== BORCS6 BLOC-1-related complex subunit 6 in Sus scrofa ==

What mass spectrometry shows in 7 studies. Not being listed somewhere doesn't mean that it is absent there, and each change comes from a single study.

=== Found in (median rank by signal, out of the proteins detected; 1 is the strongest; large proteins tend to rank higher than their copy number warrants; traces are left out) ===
- pituitary gland | no. 1700 of 6400 (1 study)
- lung | no. 2700 of 4600 (1 study)
- left ventricle | no. 3100 of 5000 (1 study)
- left atrium | no. 3400 of 5200 (1 study)
- right ventricle | no. 3500 of 5000 (1 study)
- right atrium | no. 3600 of 5200 (1 study)
- pancreas | no. 4100 of 6500 (2 studies, 4000 to 4100)
- anterior pituitary cells | no. 4200 of 6400 (1 study)
- lung | no. 4200 of 6100 (1 study)